## Stx11, Syntaxin-11, Mus musculus

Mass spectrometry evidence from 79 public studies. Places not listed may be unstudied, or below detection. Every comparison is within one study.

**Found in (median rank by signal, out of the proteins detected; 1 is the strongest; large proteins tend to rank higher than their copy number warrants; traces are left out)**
- spinal cord macrophages: rank 410 of 8400 (1 study)
- Hoxb8-derived neutrophils: rank 600 of 3900 (1 study)
- bone marrow neutrophils: rank 890 of 4000 (3 studies, 560 to 1300)
- lung neutrophils: rank 910 of 4000 (2 studies, 840 to 980)
- bone marrow: rank 1700 of 7600 (2 studies, 1400 to 2000)
- Th17 cells: rank 1700 of 6000 (1 study)
- blood myeloid cells: rank 1900 of 6000 (1 study)
- splenic red pulp macrophages: rank 2100 of 6400 (1 study)
- cortical thymic epithelial cells: rank 1400 of 2900 (1 study)
- activated CD4+ T cells: rank 1800 of 4600 (2 studies, 1700 to 2000)
- synovial fluid: rank 1200 of 2000 (1 study)
- forearm bone: rank 2300 of 6400 (1 study)
- pelvis: rank 2200 of 6100 (1 study)
- lung: rank 2300 of 6300 (11 studies, middle half 1700 to 3100)
- lymph node T cells: rank 2500 of 7000 (1 study)
- femur: rank 2400 of 6200 (1 study)
- mast cells: rank 2900 of 6600 (1 study)
- B cells: rank 3100 of 7500 (1 study)
- thymus: rank 3200 of 8000 (1 study)
- Th2 cells: rank 3200 of 7200 (2 studies, 2800 to 3500)
- spleen: rank 3100 of 6600 (7 studies, 1500 to 5100)
- lung tumor: rank 2900 of 5500 (1 study)
- glomerulus: rank 3200 of 6300 (1 study)
- peritoneal macrophages: rank 3400 of 6800 (1 study)
- γδT17 cells: rank 3300 of 6100 (1 study)
- natural killer cells: rank 2900 of 4600 (2 studies, 2700 to 3100)
- bone marrow inflammatory monocytes: rank 3500 of 6700 (1 study)
- CD4+ T cells: rank 3700 of 7400 (2 studies, 2900 to 4500)
- pancreatic cancer organoids: rank 3100 of 5100 (1 study)
- CD8+ T cells: rank 3700 of 6800 (5 studies, 1900 to 5400)
- activated splenocytes: rank 3300 of 5000 (1 study)
- colon: rank 4000 of 7500 (1 study)
- liver sinusoidal endothelial cells: rank 4000 of 6500 (1 study)
- bone marrow-derived macrophages: rank 4100 of 6400 (4 studies, 3600 to 4200)
- MH22a cells: rank 4100 of 6300 (1 study)
- glomeruli: rank 5500 of 9700 (1 study)
- kidney glomerulus: rank 5500 of 8800 (1 study)

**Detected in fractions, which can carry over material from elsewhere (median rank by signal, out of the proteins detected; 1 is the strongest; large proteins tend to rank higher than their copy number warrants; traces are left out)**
- T-cell blasts, exosomes: rank 950 of 3500 (1 study)
- lung, nuclear extract: rank 1900 of 7400 (1 study)
- bone marrow, membranes: rank 2500 of 8500 (1 study)

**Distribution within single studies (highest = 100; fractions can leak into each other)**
- lung 100, bone marrow 86, spleen 85

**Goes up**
- splenic follicular B cells from mice, sorted and activated in culture with anti-IgM and IL-4 for 24 h | Myc knockout vs control | 2.4× (n=3)
- primary B cells from mouse lymph nodes | activated vs naive | quantified only in Activated control (n=3)
- CD19+ B cells sorted from lymph nodes of adult C57BL/6 mice | LPS and IL-4 (24 h) vs naive | 2.5× (n=3)
- B cells purified from lymph nodes of adult C57BL/6 mice | anti-CD40 (40 h) vs naive | quantified only in CD40 (n=3)
- B cells purified from lymph nodes of adult C57BL/6 mice | anti-CD40 + IL-4 (40 h) vs naive | quantified only in CD40 + IL-4 (n=3)
- B cells purified from lymph nodes of adult C57BL/6 mice | anti-IgM (40 h) vs naive | quantified only in IgM (n=3)
- B cells purified from lymph nodes of adult C57BL/6 mice | anti-IgM + anti-CD40 (40 h) vs naive | quantified only in IgM + CD40 (n=3); this study has 2 more such comparisons
- primary CD4+ T cells from mice transduced with an empty vector | CD3/CD28 activation for 24 h vs non-stimulated, empty vector | 1.9× (n=4)
- primary CD4+ T cells from mice transduced with an empty vector | CD3/CD28 activation for 48 h vs non-stimulated, empty vector | 2.5× (n=4)
- mouse CD8 T cells activated and expanded in culture for 8 days | SGC-0946 vs DMSO | 1.7× (n=4)
- CD8+ T cells from wild-type mice | CD3/CD28 stimulation for 48 h vs not stimulated, Foxk1 knockout | 4.1× (n=4)
- decellularized extracellular matrix of colon from mice | DSS colitis day 80 vs healthy | 4.2× (n=5)
- immortalized adult-derived mouse microglial (IMG) cells | LPS (24 h) vs untreated, in wild type cells | 2.5× (n=3)
- immortalized adult-derived mouse microglial (IMG) cells | LPS (24 h) vs untreated, in Kdm5b knockout cells | 2.4× (n=3)
- Lin-negative leukemia stem cells sorted from spleens of leukemic mice | Slc6a6 (TauT) knockout vs wild type | 1.6× (n=5)
- liver of mice | CDAHFD vs regular chow | quantified only in CDAHFD (n=6)
- distant normal liver tissue of mice with hepatocellular carcinoma | HCC recurrence vs no recurrence | 2× (n=7)
- macrophages differentiated in culture from mouse Hoxb8 progenitors with M-CSF | LPS (100 ng/ml, 24 h) vs untrained | 3× (n=4)
- macrophages differentiated in culture from mouse Hoxb8 progenitors with M-CSF | poly(I:C) (10 µg/ml, 24 h) vs untrained | 3.6× (n=4)
- MutuDC dendritic cell line from mouse | CpG vs mock | 18× (n=3)
- MutuDC dendritic cell line from mouse | bafilomycin A1 vs mock | 3.1× (n=3)
- pancreas of mice | cerulein-induced acute pancreatitis vs sham | quantified only in AP (n=6)
- phagosomes isolated from RAW264.7 mouse macrophages | IFN-γ activation vs resting | 25× (n=3)
- murine T cells | hypoxia vs normoxia, wild type | 3.9× (n=4)

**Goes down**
- flow-sorted bone marrow neutrophils of adult mice | Candida albicans infection (5 days) vs PBS injection | 1.8× (n=3)
- mouse embryonic fibroblasts and early iPSC colonies during reprogramming with Yamanaka factors | CYLD-deficient vs wild-type, day 4 of reprogramming | 1.7× (n=3)
- mouse embryonic fibroblasts and early iPSC colonies during reprogramming with Yamanaka factors | day 3 vs day 0 of reprogramming, CYLD-deficient | 2.1× (n=3)
- lung tissue of mice | bleomycin-induced fibrosis at day 28 vs healthy day 0 | 1.8× (n=4)
- lung tissue of mice | bleomycin vs saline, in Vcan heterozygous mice | 2.3× (n=3)
- lung of adult C57BL/6J mice | bleomycin (21 days) vs PBS, in wild type | 1.7× (n=3)
- mouse MH22a hepatoma cells | tirapazamine-resistant subline (kept in 5 µM tirapazamine) vs parental line | 1.4× (n=3)

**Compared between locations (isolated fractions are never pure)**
- Mus musculus nuclear extract | lung vs liver, ZT10 | quantified only in Lung ZT10 (n=3)
- Mus musculus | pDC vs cDC2 | 3.8× lower (n=4)
- Mus musculus T-cell blasts | TIS vs parental cell lysate | 130× higher (n=3)
- Mus musculus T-cell blasts | exosomes vs parental cell lysate | 580× higher (n=3)
- Mus musculus T-cell blasts | TIS vs parental cell lysate | 15× higher (n=3)
- Mus musculus T-cell blasts | exosomes vs parental cell lysate | 42× higher (n=3)

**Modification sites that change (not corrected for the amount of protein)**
- Y132 phosphotyrosine (Q9D3G5): mouse NMuMG mammary epithelial cells stably expressing the indicated construct | Fgfr2 lacking exon 18 vs full-length Fgfr2 | 1.7× lower (n=3)